Proteome of mouse caudal nucleus pulposus from wild-type discs under normal loading (1 to 472 of 4254)

Nucleus pulposus, the gel-like core of the intervertebral disc, was scooped from wild-type mouse tail discs Ca6/7 to Ca8/9, a region under ordinary physiological loading. Each sample pooled tissue from three discs of two animals. Proteins were extracted in guanidine buffer, which also solubilises much of the extracellular matrix, and were measured by label-free data-independent mass spectrometry.

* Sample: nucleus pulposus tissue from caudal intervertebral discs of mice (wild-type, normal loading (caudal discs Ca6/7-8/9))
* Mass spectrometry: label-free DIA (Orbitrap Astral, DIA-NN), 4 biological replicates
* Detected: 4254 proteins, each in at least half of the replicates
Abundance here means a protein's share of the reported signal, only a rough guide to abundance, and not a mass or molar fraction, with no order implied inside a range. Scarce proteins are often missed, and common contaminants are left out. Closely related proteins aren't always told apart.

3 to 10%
* Acan [Q61282]
* Ca3 [P16015]
* Gapdh [P16858]
* Krt19 [P19001]
* Krt8 [P11679]
* Vim [P20152]

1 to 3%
* Eef1a1 [P10126]
* Eno1 [P17182]
* H2bc9/H2bc4 [Q64478]
* Inmt [P40936]
* Ldha [P06151]
* Pkm [P52480]
* Tuba1a [P68369]

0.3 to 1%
* Actbl2 [Q8BFZ3]
* Actg1 [P63260]
* Ahnak [E9Q616]
* Ahnak2 [A0A7N9VR94]
* Aldoa [P05064]
* Anxa5 [P48036]
* Arhgdia [Q99PT1]
* Cavin1 [O54724]
* Chad [O55226]
* Clec3a [Q9EPW4]
* Col2a1 [P28481]
* Col6a1 [Q04857]
* Col6a3 [E9PWQ3]
* Ehd2 [Q8BH64]
* H1-0 [P10922]
* H1-2 [P15864]
* H1-4 [P43274]
* Hapln1 [Q9QUP5]
* Hspa8 [P63017]
* Hspg2 [Q05793]
* Htra1 [Q9R118]
* Pgk1 [P09411]
* Tpi1 [P17751]
* Tuba4a [P68368]
* Ubb/Ubc/Rps27a/… [P0CG49]
* Vat1 [Q62465]
* Ywhaz [P63101]

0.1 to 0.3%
* Abcb6 [Q9DC29]
* Ahcy [P50247]
* Arhgdib [Q61599]
* Bgn [P28653]
* Calr [P14211]
* Cav1 [P49817]
* Col6a2 [Q02788]
* Cyb5r3 [Q9DCN2]
* Dpysl2 [O08553]
* Ehd3 [Q9QXY6]
* F13a1 [Q8BH61]
* Fhl1 [P97447]
* Fn1 [P11276]
* Gdi2 [Q61598]
* Gnb2 [P62880]
* Got1 [P05201]
* Gpi [P06745]
* Gsn [P13020]
* H3c1/H3c2 [P68433]
* Hnrnpa3 [Q8BG05]
* Hsp90ab1 [P11499]
* Hsp90b1 [P08113]
* Krt18 [P05784]
* Krt7 [Q9DCV7]
* Lamp2 [P17047]
* Lmna [P48678]
* Mdh1 [P14152]
* Me1 [P06801]
* Meltf [Q9R0R1]
* Msn [P26041]
* Myo1c [Q9WTI7]
* P4hb [P09103]
* Paics [Q9DCL9]
* Pdia3 [P27773]
* Ppia [P17742]
* Prdx1 [P35700]
* Prdx2 [Q61171]
* Prph [P15331]
* Ptgs1 [P22437]
* Rab1b [Q9D1G1]
* Rnase4 [Q9JJH1]
* Rtn4 [Q99P72]
* Selenbp1 [P17563]
* Serpinb6 [Q60854]
* Serpine2 [Q07235]
* Slc2a1 [P17809]
* Tkt [P40142]
* Tmem163 [Q8C996]
* Tubb2b [Q9CWF2]
* Tubb4b [P68372]
* Tubb5 [P99024]
* Ugdh [O70475]
* Vwa5a [Q99KC8]
* Wdr1 [O88342]
* Ywhae [P62259]

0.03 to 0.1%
* Abi3bp [A0A338P6S8]
* Actg2 [P63268]
* Actn4 [P57780]
* Actr1a [P61164]
* Actr2 [P61161]
* Actr3 [Q99JY9]
* Adh5 [P28474]
* Ahcyl1 [Q80SW1]
* Ak1 [Q9R0Y5]
* Aldh9a1 [Q9JLJ2]
* Anxa1 [P10107]
* Anxa2 [P07356]
* Anxa3 [O35639]
* Anxa4 [P97429]
* Anxa6 [P14824]
* Anxa7 [Q07076]
* Anxa8 [O35640]
* Arf2 [Q8BSL7]
* Arf5 [P84084]
* Arpc1b [Q9WV32]
* Arpc2 [Q9CVB6]
* Arpc4 [P59999]
* Atic [Q9CWJ9]
* Atp1a1 [Q8VDN2]
* Atp1b3 [P97370]
* Atp5f1a [Q03265]
* Atp5f1b [P56480]
* Atp6v1a [P50516]
* Atp6v1b2 [P62814]
* Ca2 [P00920]
* Canx [P35564]
* Cap1 [P40124]
* Capg [P24452]
* Capza2 [P47754]
* Capzb [P47757]
* Cct2 [P80314]
* Cct3 [P80318]
* Cct4 [P80315]
* Cct7 [P80313]
* Cct8 [P42932]
* Cd109 [Q8R422]
* Cdc42 [P60766]
* Ckb [Q04447]
* Cltc [Q68FD5]
* Cndp2 [Q9D1A2]
* Col11a1 [Q61245]
* Col1a1 [P11087]
* Comp [Q9R0G6]
* Copa [Q8CIE6]
* Cp [Q61147]
* Cryz [P47199]
* Csrp1 [P97315]
* Cttn [Q60598]
* Dars1 [Q922B2]
* Ddah1 [Q9CWS0]
* Ddx39b [Q9Z1N5]
* Ddx5 [Q61656]
* Dnm1 [P39053]
* Dsp [E9Q557]
* Dstn [Q9R0P5]
* Eef2 [P58252]
* Eif4a1 [P60843]
* Eml2 [Q7TNG5]
* Ephx1 [Q9D379]
* Esd [Q9R0P3]
* Ezr [P26040]
* Fabp5 [Q05816]
* Fabp7 [P51880]
* Fga [E9PV24]
* Flnb [Q80X90]
* Fmod [P50608]
* Galk1 [Q9R0N0]
* Ganab [Q8BHN3]
* Gdi1 [P50396]
* Gja1 [P23242]
* Gmpr [Q9DCZ1]
* Gnai2 [P08752]
* Gpx1 [P11352]
* Grem1 [O70326]
* Grhpr [Q91Z53]
* Gstm5 [P48774]
* Gys1 [Q9Z1E4]
* H1-5 [P43276]
* H4c1 [P62806]
* Hnrnpa2b1 [O88569]
* Hnrnpu [Q8VEK3]
* Hp1bp3 [Q3TEA8]
* Hsp90aa1 [P07901]
* Hspa1a [Q61696]
* Hspa2 [P17156]
* Hspa5 [P20029]
* Hspb1 [P14602]
* Idh1 [O88844]
* Impa1 [O55023]
* Iqgap1 [Q9JKF1]
* Kctd12 [Q6WVG3]
* Kpnb1 [P70168]
* Lamp1 [P11438]
* Ldhb [P16125]
* Lgals1 [P16045]
* Lxn [P70202]
* Map3k3 [Q61084]
* Map4 [P27546]
* Mapk3 [Q63844]
* Mdh2 [P08249]
* Mfge8 [P21956]
* Mtap [Q9CQ65]
* Mthfd1 [Q922D8]
* Myh9 [Q8VDD5]
* Myof [Q69ZN7]
* Nap1l1 [P28656]
* Ncl [P09405]
* Ndrg1 [Q62433]
* Nefm [P08553]
* Niban1 [Q3UW53]
* Nid2 [O88322]
* Nme1 [P15532]
* Npepps [Q11011]
* Nqo1 [Q64669]
* Otub1 [Q7TQI3]
* Park7 [Q99LX0]
* Pcolce2 [Q8R4W6]
* Pde1a [Q61481]
* Pfkl [P12382]
* Pfkp [Q9WUA3]
* Pfn1 [P62962]
* Pgam1 [Q9DBJ1]
* Pgd [Q9DCD0]
* Pgm1 [Q9D0F9]
* Plcl1 [Q3USB7]
* Plec [Q9QXS1]
* Ppib [P24369]
* Ppp2cb [P62715]
* Ppp2r1a [Q76MZ3]
* Ppp3ca [P63328]
* Prdx4 [O08807]
* Psma4 [Q9R1P0]
* Psma6 [Q9QUM9]
* Psma7 [Q9Z2U0]
* Psmb1 [O09061]
* Psmb6 [Q60692]
* Ptpa [P58389]
* Pxdn [Q3UQ28]
* Pygl [Q9ET01]
* Qdpr [Q8BVI4]
* Rab11b [P46638]
* Rab1a [P62821]
* Rab27a [Q9ERI2]
* Rab38 [Q8QZZ8]
* Rab5a [Q9CQD1]
* Rab5c [P35278]
* Rab6a [P35279]
* Rab7a [P51150]
* Rac1 [P63001]
* Rack1 [P68040]
* Ran [P62827]
* Rap1a [P62835]
* Reep5 [Q60870]
* Rhoa [Q9QUI0]
* Rnh1 [Q91VI7]
* Rpl22 [P67984]
* Rpl4 [Q9D8E6]
* Rpl6 [P47911]
* Rpl8 [P62918]
* Rpn1 [Q91YQ5]
* Rps3 [P62908]
* Rps4x [P62702]
* Rps6 [P62754]
* Rps8 [P62242]
* Sacm1l [Q9EP69]
* Sbds [P70122]
* Sfn [O70456]
* Sfpq [Q8VIJ6]
* Slc25a3 [Q8VEM8]
* Slc25a4 [P48962]
* Sptbn1 [Q62261]
* Srsf6 [Q3TWW8]
* Stam [P70297]
* Taldo1 [Q93092]
* Tcp1 [P11983]
* Tln2 [Q71LX4]
* Tmem43 [Q9DBS1]
* Tsn [Q62348]
* Txnl1 [Q8CDN6]
* Uap1l1 [Q3TW96]
* Uba1 [Q02053]
* Ugp2 [Q91ZJ5]
* Usp5 [P56399]
* Vcan [Q62059]
* Vcp [Q01853]
* Vdac1 [Q60932]
* Vdac2 [Q60930]
* Vps26a [P40336]
* Vps35 [Q9EQH3]
* Wnk1 [P83741]
* Ywhaq [P68254]
* Zmym4 [A2A791]

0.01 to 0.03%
* Abr [Q5SSL4]
* Acly [Q91V92]
* Aco1 [P28271]
* Acot7 [Q91V12]
* Actr1b [Q8R5C5]
* Adk [P55264]
* Adss2 [P46664]
* Afg2a [Q3UMC0]
* Ahcyl2 [Q68FL4]
* Akr1a1 [Q9JII6]
* Akr1b1 [P45376]
* Aldh6a1 [Q9EQ20]
* Aldoc [P05063]
* Ap2b1 [Q9DBG3]
* Ap2m1 [P84091]
* Ap2s1 [P62743]
* Arhgap1 [Q5FWK3]
* Arl1 [P61211]
* Arl8a [Q8VEH3]
* Arl8b [Q9CQW2]
* Atp2b4 [Q6Q477]
* Atp5f1c [Q91VR2]
* Blmh [Q8R016]
* Bpnt1 [Q9Z0S1]
* Bsg [P18572]
* Cab39l [Q9DB16]
* Cand1 [Q6ZQ38]
* Capn2 [O08529]
* Capza1 [P47753]
* Cav2 [Q9WVC3]
* Ccdc80 [Q8R2G6]
* Cct5 [P80316]
* Cct6a [P80317]
* Cfl1 [P18760]
* Col11a2 [Q64739]
* Col15a1 [O35206]
* Copb1 [Q9JIF7]
* Copb2 [O55029]
* Cotl1 [Q9CQI6]
* Cpm [Q80V42]
* Cspg4 [Q8VHY0]
* Dbnl [Q62418]
* Dcn [P28654]
* Ddb1 [Q3U1J4]
* Ddost [O54734]
* Ddx3x [Q62167]
* Dpp3 [Q99KK7]
* Dst [Q91ZU6]
* Dync1i2 [O88487]
* Ehd4 [Q9EQP2]
* Eif2s1 [Q6ZWX6]
* Elavl1 [P70372]
* Ewsr1 [Q61545]
* Flna [Q8BTM8]
* Flot1 [O08917]
* G6pdx [Q00612]
* Gars1 [Q9CZD3]
* Gbe1 [Q9D6Y9]
* Gfus [P23591]
* Gmds [Q8K0C9]
* Gna13 [P27601]
* Got2 [P05202]
* Gstm1 [P10649]
* H2ac4/H2ac6/H2ac7/… [C0HKE1]
* Hnrnpd [Q60668]
* Hnrnpf [Q9Z2X1]
* Hsd17b11 [Q9EQ06]
* Hspa9 [P38647]
* Idh2 [P54071]
* Impdh2 [P24547]
* Itgb1 [P09055]
* Kif13b [A0A286YCV9]
* Krt20 [Q9D312]
* Lama4 [P97927]
* Lamb2 [Q61292]
* Lamc1 [P02468]
* Lman1 [Q9D0F3]
* Lmnb1 [P14733]
* Loxl2 [P58022]
* Lrp1 [Q91ZX7]
* Lyst [P97412]
* M6pr [P24668]
* Macroh2a1 [Q9QZQ8]
* Man2b1 [O09159]
* Map2 [P20357]
* Map2k1 [P31938]
* Mapk1 [P63085]
* Mical1 [Q8VDP3]
* Mrc2 [Q64449]
* Mtdh [Q80WJ7]
* Myadm [O35682]
* Myh10 [Q61879]
* Nans [Q99J77]
* Nedd4 [P46935]
* Nudt5 [Q9JKX6]
* Oat [P29758]
* Pa2g4 [P50580]
* Palld [Q9ET54]
* Papss2 [O88428]
* Parp3 [Q3ULW8]
* Pcbp1 [P60335]
* Pcolce [Q61398]
* Pdcd6ip [Q9WU78]
* Pdia4 [P08003]
* Pebp1 [P70296]
* Pgm3 [Q9CYR6]
* Plin2 [P43883]
* Plin3 [Q9DBG5]
* Pls3 [Q99K51]
* Pon3 [Q62087]
* Ppme1 [Q8BVQ5]
* Ppp2r2a [Q6P1F6]
* Prkacb [P68181]
* Prkca [P20444]
* Prps1 [Q9D7G0]
* Psma2 [P49722]
* Psma3 [O70435]
* Psma5 [Q9Z2U1]
* Psmb2 [Q9R1P3]
* Psmb5 [O55234]
* Psmb7 [P70195]
* Psmc1 [P62192]
* Psmd12 [Q9D8W5]
* Psmd13 [Q9WVJ2]
* Psmd2 [Q8VDM4]
* Psmd3 [P14685]
* Psmd5 [Q8BJY1]
* Psmd6 [Q99JI4]
* Psmd8 [Q9CX56]
* Ptgfrn [Q9WV91]
* Pygb [Q8CI94]
* Rab10 [P61027]
* Rab14 [Q91V41]
* Rab18 [P35293]
* Rpl10a [P53026]
* Rpl14 [Q9CR57]
* Rpl18 [P35980]
* Rpl19 [P84099]
* Rpl26 [P61255]
* Rpl3 [P27659]
* Rpl35a [O55142]
* Rpl7 [P14148]
* Rpl7a [P12970]
* Rps11 [P62281]
* Rps14 [P62264]
* Rps2 [P25444]
* Rps6ka3 [P18654]
* Rtn3 [Q9ES97]
* S100a6 [P14069]
* Scarb2 [O35114]
* Scrn1 [Q9CZC8]
* Sdha [Q8K2B3]
* Sec22b [O08547]
* Septin2 [P42208]
* Septin7 [O55131]
* Septin9 [Q80UG5]
* Serpina1e [Q00898]
* Serpinb9 [O08797]
* Sfxn3 [Q91V61]
* Sgcd [P82347]
* Slc12a2 [P55012]
* Slc44a2 [Q8BY89]
* Sntb2 [Q61235]
* Sord [Q64442]
* Stk39 [Q9Z1W9]
* Stx12 [Q9ER00]
* Susd5 [G3UW60]
* Sypl1 [O09117]
* Sytl4 [Q9R0Q1]
* Tecr [Q9CY27]
* Tln1 [P26039]
* Tmem214 [Q8BM55]
* Tmem63a [Q91YT8]
* Tnfrsf11b [O08712]
* Tpp2 [Q64514]
* Vamp3 [P63024]
* Vps29 [Q9QZ88]
* Ywhab [Q9CQV8]
* Ywhag [P61982]
* Ywhah [P68510]

Keratins 8 and 19, vimentin and carbonic anhydrase 3 rank near the top, consistent with the notochord-derived cells of the mouse nucleus pulposus. Aggrecan, collagen II, link protein (Hapln1) and chondroadherin make up the cartilage-like matrix. Glycolytic enzymes such as Gapdh, Ldha, Pkm and Eno1 are prominent, in line with the low-oxygen, avascular disc.